**scaf4b, SR-related CTD-associated factor 4b in Danio rerio**

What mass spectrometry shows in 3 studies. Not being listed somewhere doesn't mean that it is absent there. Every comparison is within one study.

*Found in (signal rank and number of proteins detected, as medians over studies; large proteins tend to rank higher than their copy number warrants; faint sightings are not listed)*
  larval trunk — #1900 of 5700 (1 study)
  larva — #2300 of 6000 (1 study)
  PAC2 cells — #3500 of 6400 (1 study)